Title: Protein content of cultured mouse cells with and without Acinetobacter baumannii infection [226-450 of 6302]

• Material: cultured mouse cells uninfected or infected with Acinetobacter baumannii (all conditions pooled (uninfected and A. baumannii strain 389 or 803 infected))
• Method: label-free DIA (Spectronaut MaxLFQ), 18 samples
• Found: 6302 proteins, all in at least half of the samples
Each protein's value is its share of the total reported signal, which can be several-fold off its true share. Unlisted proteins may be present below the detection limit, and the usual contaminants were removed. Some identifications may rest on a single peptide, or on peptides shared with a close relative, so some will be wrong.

• Esd, S-formylglutathione hydrolase	0.076%
• Actr2, Actin-related protein 2	0.076%
• Hmgb2, High mobility group protein B2	0.076%
• Phb2, Prohibitin-2	0.076%
• Acly, ATP-citrate synthase	0.075%
• Gcn1, Stalled ribosome sensor GCN1	0.074%
• Rpl9, Large ribosomal subunit protein uL6	0.074%
• M6pr, Cation-dependent mannose-6-phosphate receptor	0.074%
• Prdx5, Peroxiredoxin-5, mitochondrial	0.074%
• Iqgap1, Ras GTPase-activating-like protein IQGAP1	0.074%
• Hspa4, Heat shock 70 kDa protein 4	0.074%
• Fus, RNA-binding protein FUS	0.073%
• Rpl35, Large ribosomal subunit protein uL29	0.073%
• Pdia4, Protein disulfide-isomerase A4	0.072%
• Snx5, Sorting nexin-5	0.072%
• St13, Hsc70-interacting protein	0.071%
• Slc3a2, Amino acid transporter heavy chain SLC3A2	0.07%
• Isyna1, Inositol-3-phosphate synthase 1	0.07%
• Rpl10, Large ribosomal subunit protein uL16	0.07%
• Ywhag, 14-3-3 protein gamma	0.07%
• Efhd2, EF hand domain containing 2	0.07%
• Pebp1, Phosphatidylethanolamine-binding protein 1	0.069%
• Cct5, T-complex protein 1 subunit epsilon	0.069%
• Sh3bgrl, Adapter Sh3bgrl	0.068%
• Atp5mg, ATP synthase F(0) complex subunit g, mitochondrial	0.068%
• Lamp2, Lysosome-associated membrane glycoprotein 2	0.068%
• Cox4i1, Cytochrome c oxidase subunit 4 isoform 1, mitochondrial	0.067%
• Cyrib, CYFIP-related Rac1 interactor B	0.067%
• Mcm5, DNA replication licensing factor MCM5	0.067%
• Kpna2, Importin subunit alpha-1	0.067%
• Acaa1a, 3-ketoacyl-CoA thiolase A, peroxisomal	0.066%
• Rpl21, Large ribosomal subunit protein eL21	0.066%
• Rps21, Small ribosomal subunit protein eS21	0.066%
• Blvra, Biliverdin reductase A	0.066%
• Hmgb1, High mobility group protein B1	0.066%
• Nme2, Nucleoside diphosphate kinase B	0.066%
• Rpl38, Large ribosomal subunit protein eL38	0.066%
• Lasp1, LIM and SH3 domain protein 1	0.066%
• Serbp1, SERPINE1 mRNA-binding protein 1	0.065%
• Sod1, Superoxide dismutase [Cu-Zn]	0.065%
• Ybx1, Y-box-binding protein 1	0.064%
• Atp6v1b2, V-type proton ATPase subunit B, brain isoform	0.064%
• Tpm4, Tropomyosin alpha-4 chain	0.064%
• Ppib, Peptidyl-prolyl cis-trans isomerase B	0.064%
• Akr1a1, Aldo-keto reductase family 1 member A1	0.064%
• Gsn, Gelsolin	0.063%
• Anp32a, Acidic leucine-rich nuclear phosphoprotein 32 family member A	0.062%
• Sars1, Serine--tRNA ligase, cytoplasmic	0.062%
• Dab2, Disabled homolog 2	0.062%
• Tpt1, Translationally-controlled tumor protein	0.061%
• Srsf1, Serine/arginine-rich splicing factor 1	0.061%
• Syncrip, Heterogeneous nuclear ribonucleoprotein Q	0.06%
• Srsf3, Serine/arginine-rich splicing factor 3	0.06%
• Ddost, Dolichyl-diphosphooligosaccharide--protein glycosyltransferase 48 kDa subunit	0.06%
• Eif3a, Eukaryotic translation initiation factor 3 subunit A	0.06%
• Rhoa, Transforming protein RhoA	0.059%
• H2-D1, H-2 class I histocompatibility antigen, D-D alpha chain	0.059%
• Tars1, Threonine--tRNA ligase 1, cytoplasmic	0.059%
• Cct6a, T-complex protein 1 subunit zeta	0.059%
• Aldh2, Aldehyde dehydrogenase, mitochondrial	0.059%
• Snrpd3, Small nuclear ribonucleoprotein Sm D3	0.059%
• Pa2g4, Proliferation-associated protein 2G4	0.059%
• Tpd52, Tumor protein D52	0.059%
• Ube2n, Ubiquitin-conjugating enzyme E2 N	0.059%
• Kctd12, BTB/POZ domain-containing protein KCTD12	0.058%
• Tardbp, TAR DNA-binding protein 43	0.058%
• Ugt1a7, UDP-glucuronosyltransferase 1A7	0.058%
• Ddx21, Nucleolar RNA helicase 2	0.058%
• Gars1, Glycine--tRNA ligase	0.058%
• Abracl, Costars family protein ABRACL	0.058%
• S100a6, Protein S100-A6	0.058%
• Anp32b, Acidic leucine-rich nuclear phosphoprotein 32 family member B	0.057%
• Rps11, Small ribosomal subunit protein uS17	0.057%
• Etfb, Electron transfer flavoprotein subunit beta	0.057%
• Ppp2cb, Serine/threonine-protein phosphatase 2A catalytic subunit beta isoform	0.057%
• Prdx2, Peroxiredoxin-2	0.057%
• Fkbp1a, Peptidyl-prolyl cis-trans isomerase FKBP1A	0.057%
• Capzb, F-actin-capping protein subunit beta	0.057%
• Vars1, Valine--tRNA ligase	0.057%
• Kpnb1, Importin subunit beta-1	0.056%
• Arpc2, Actin-related protein 2/3 complex subunit 2	0.056%
• Vwa5a, von Willebrand factor A domain-containing protein 5A	0.056%
• Herc1, HECT and RLD domain containing E3 ubiquitin protein ligase family member 1	0.056%
• Plec, Plectin	0.056%
• Myl6, Myosin light polypeptide 6	0.055%
• Nsfl1c, NSFL1 cofactor p47	0.055%
• Arf1, ADP-ribosylation factor 1	0.055%
• Hnrnpc, Heterogeneous nuclear ribonucleoproteins C1/C2	0.055%
• Tufm, Elongation factor Tu, mitochondrial	0.055%
• Cct7, T-complex protein 1 subunit eta	0.055%
• Uap1l1, UDP-N-acetylhexosamine pyrophosphorylase-like protein 1	0.055%
• Ddx3x, ATP-dependent RNA helicase DDX3X	0.055%
• Rpl8, Large ribosomal subunit protein uL2	0.054%
• Mybbp1a, Myb-binding protein 1A	0.054%
• Ctsa, Lysosomal protective protein	0.054%
• Ube2l3, Ubiquitin-conjugating enzyme E2 L3	0.054%
• Akr1b7, Aldo-keto reductase family 1 member B7	0.054%
• Anxa4, Annexin A4	0.053%
• Cstb, Cystatin-B	0.053%
• Ncf2, Neutrophil cytosol factor 2	0.053%
• Rpl32, Large ribosomal subunit protein eL32	0.053%
• Cd14, Monocyte differentiation antigen CD14	0.053%
• Shmt2, Serine hydroxymethyltransferase, mitochondrial	0.053%
• Eftud2, 116 kDa U5 small nuclear ribonucleoprotein component	0.052%
• Erp29, Endoplasmic reticulum resident protein 29	0.052%
• Ahsa1, Activator of 90 kDa heat shock protein ATPase homolog 1	0.052%
• Ctsz, Cathepsin Z	0.051%
• Snd1, Staphylococcal nuclease domain-containing protein 1	0.051%
• Tmpo, Lamina-associated polypeptide 2, isoforms alpha/zeta	0.051%
• Khsrp, Far upstream element-binding protein 2	0.051%
• Atp1b3, Sodium/potassium-transporting ATPase subunit beta-3	0.05%
• Ssr1, Translocon-associated protein subunit alpha	0.05%
• Adss2, Adenylosuccinate synthetase isozyme 2	0.05%
• Rbbp7, Histone-binding protein RBBP7	0.05%
• Ranbp1, Ran-specific GTPase-activating protein	0.05%
• Rars1, Arginine--tRNA ligase, cytoplasmic	0.05%
• Psmb1, Proteasome subunit beta type-1	0.05%
• Ppp2r1a, Serine/threonine-protein phosphatase 2A 65 kDa regulatory subunit A alpha isoform	0.05%
• Ssb, Lupus La protein homolog	0.05%
• Hyou1, Hypoxia up-regulated protein 1	0.049%
• Atp6v1a, V-type proton ATPase catalytic subunit A	0.049%
• Hnrnpa0, Heterogeneous nuclear ribonucleoprotein A0	0.049%
• Cd44, CD44 antigen	0.049%
• Nono, Non-POU domain-containing octamer-binding protein	0.049%
• Itgam, Integrin alpha M	0.049%
• Capza2, F-actin-capping protein subunit alpha-2	0.049%
• Ncf4, Neutrophil cytosol factor 4	0.049%
• Hnrnpm, Heterogeneous nuclear ribonucleoprotein M	0.049%
• Arpc1b, Actin-related protein 2/3 complex subunit 1B	0.049%
• Vdac1, Non-selective voltage-gated ion channel VDAC1	0.049%
• Adh5, Alcohol dehydrogenase class-3	0.048%
• Eif2s2, Eukaryotic translation initiation factor 2 subunit 2	0.048%
• Stip1, Stress-induced-phosphoprotein 1	0.048%
• Got1, Aspartate aminotransferase, cytoplasmic	0.048%
• Srsf7, Serine/arginine-rich splicing factor 7	0.047%
• Mtco2, Cytochrome c oxidase subunit 2	0.047%
• Impdh2, Inosine-5'-monophosphate dehydrogenase 2	0.046%
• Hdgf, Hepatoma-derived growth factor	0.046%
• Rab1a, Ras-related protein Rab-1A	0.046%
• Rab1b, Ras-related protein Rab-1B	0.046%
• G3bp1, Ras GTPase-activating protein-binding protein 1	0.046%
• Basp1, Brain acid soluble protein 1	0.046%
• Arpc3, Actin-related protein 2/3 complex subunit 3	0.046%
• Fkbp4, Peptidyl-prolyl cis-trans isomerase FKBP4	0.046%
• Stom, Stomatin	0.046%
• Cyb5r3, NADH-cytochrome b5 reductase 3	0.046%
• Psmc3, 26S proteasome regulatory subunit 6A	0.045%
• Rnpep, Aminopeptidase B	0.045%
• Snx2, Sorting nexin-2	0.045%
• Rsu1, Ras suppressor protein 1	0.045%
• Lyz2, Lysozyme C-2	0.045%
• Ywhah, 14-3-3 protein eta	0.045%
• H1-2, Histone H1.2	0.045%
• Blvrb, Flavin reductase (NADPH)	0.045%
• Psma1, Proteasome subunit alpha type-1	0.044%
• Atox1, Copper transport protein ATOX1	0.044%
• Cd68, Macrosialin	0.044%
• Rpl19, Large ribosomal subunit protein eL19	0.044%
• Dpysl2, Dihydropyrimidinase-related protein 2	0.044%
• Vps35, Vacuolar protein sorting-associated protein 35	0.044%
• Clic4, Chloride intracellular channel protein 4	0.044%
• Cnbp, CCHC-type zinc finger nucleic acid binding protein	0.043%
• Elavl1, ELAV-like protein 1	0.043%
• Usp5, Ubiquitin carboxyl-terminal hydrolase	0.043%
• Ube2v2, Ubiquitin-conjugating enzyme E2 variant 2	0.043%
• Eif2s1, Eukaryotic translation initiation factor 2 subunit 1	0.043%
• Ndufa4, Cytochrome c oxidase subunit NDUFA4	0.043%
• Fh, Fumarate hydratase, mitochondrial	0.043%
• Rpl34, Large ribosomal subunit protein eL34	0.042%
• Dars1, Aspartate--tRNA ligase, cytoplasmic	0.042%
• Hnrnph2, Heterogeneous nuclear ribonucleoprotein H2	0.042%
• Slc2a1, Solute carrier family 2, facilitated glucose transporter member 1	0.041%
• Rps26, Small ribosomal subunit protein eS26	0.041%
• Sf3b3, Splicing factor 3B subunit 3	0.041%
• Eif2s3x, Eukaryotic translation initiation factor 2 subunit 3, X-linked	0.041%
• Cbx3, Chromobox protein homolog 3	0.04%
• Ddx39b, Spliceosome RNA helicase Ddx39b	0.04%
• Dync1h1, Cytoplasmic dynein 1 heavy chain 1	0.04%
• Ptprc, Receptor-type tyrosine-protein phosphatase C	0.04%
• Nars1, Asparagine--tRNA ligase, cytoplasmic	0.04%
• Dhx9, RNA helicase	0.04%
• Etf1, Eukaryotic peptide chain release factor subunit 1	0.04%
• Glud1, Glutamate dehydrogenase 1, mitochondrial	0.04%
• Tubb6, Tubulin beta-6 chain	0.04%
• Psmd11, 26S proteasome non-ATPase regulatory subunit 11	0.04%
• Oat, Ornithine aminotransferase, mitochondrial	0.04%
• Septin2, Septin-2	0.04%
• Rps17, Small ribosomal subunit protein eS17	0.04%
• Uba1, Ubiquitin-like modifier-activating enzyme 1	0.039%
• Rpl28, Large ribosomal subunit protein eL28	0.039%
• Fth1, Ferritin heavy chain	0.039%
• Aldoc, Fructose-bisphosphate aldolase C	0.039%
• Atp5f1c, ATP synthase F(1) complex subunit gamma, mitochondrial	0.039%
• Mcm7, DNA replication licensing factor MCM7	0.039%
• Hcls1, Hematopoietic lineage cell-specific protein	0.039%
• Txnrd1, Thioredoxin reductase 1, cytoplasmic	0.039%
• Psmc2, 26S proteasome regulatory subunit 7	0.039%
• Psma4, Proteasome subunit alpha type-4	0.039%
• Mcm3, DNA replication licensing factor MCM3	0.039%
• Sdhb, Succinate dehydrogenase [ubiquinone] iron-sulfur subunit, mitochondrial	0.038%
• Aars1, Alanine--tRNA ligase, cytoplasmic	0.038%
• Etfa, Electron transfer flavoprotein subunit alpha, mitochondrial	0.038%
• Dut, Deoxyuridine 5'-triphosphate nucleotidohydrolase	0.038%
• Acsl4, Long-chain-fatty-acid--CoA ligase 4	0.038%
• Pld4, 5'-3' exonuclease PLD4	0.038%
• Rcc2, Protein RCC2	0.038%
• Rpn2, Dolichyl-diphosphooligosaccharide--protein glycosyltransferase subunit 2	0.038%
• Psme1, Proteasome activator complex subunit 1	0.038%
• Gpnmb, Transmembrane glycoprotein NMB	0.038%
• Sod2, Superoxide dismutase [Mn], mitochondrial	0.037%
• Hnrnpl, Heterogeneous nuclear ribonucleoprotein L	0.037%
• Mvp, Major vault protein	0.037%
• Mcm6, DNA replication licensing factor MCM6	0.037%
• Psma2, Proteasome subunit alpha type-2	0.037%
• Idh3a, Isocitrate dehydrogenase [NAD] subunit alpha, mitochondrial	0.037%
• Xpnpep1, X-prolyl aminopeptidase (aminopeptidase P) 1, soluble	0.037%
• Asns, Asparagine synthetase [glutamine-hydrolyzing]	0.037%
• Ssr4, Translocon-associated protein subunit delta	0.037%
• Eif3b, Eukaryotic translation initiation factor 3 subunit B	0.037%
• H2-K1, H-2 class I histocompatibility antigen, K-D alpha chain	0.036%
• Dlst, Dihydrolipoyllysine-residue succinyltransferase component of 2-oxoglutarate dehydrogenase complex, mitochondrial	0.036%
• Ehd4, EH domain-containing protein 4	0.036%
• Atp6v1e1, V-type proton ATPase subunit E 1	0.036%
• Sfpq, Splicing factor proline/glutamine rich (polypyrimidine tract binding protein associated)	0.036%
• Rab5c, Ras-related protein Rab-5C	0.036%